Conserved protein (Rv0455c), Mycobacterium tuberculosis

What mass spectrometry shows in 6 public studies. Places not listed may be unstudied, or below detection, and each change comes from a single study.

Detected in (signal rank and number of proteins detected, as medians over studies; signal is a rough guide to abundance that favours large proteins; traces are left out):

  cultured cells  rank 730 of 2000 (5 studies, 570 to 1800)

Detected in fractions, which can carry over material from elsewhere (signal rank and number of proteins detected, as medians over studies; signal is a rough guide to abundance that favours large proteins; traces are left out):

  cultured cells, culture medium  rank 58 of 730 (1 study)

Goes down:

  acid stress pH 4.5 vs pH 6.5, in cell lysate of Mycobacterium tuberculosis clinical isolate S169 cultures: 2.2-fold (n=3)
  acid stress pH 4.5 vs pH 6.5, in culture filtrate of Mycobacterium tuberculosis clinical isolate S169 cultures: 1.6-fold (n=3)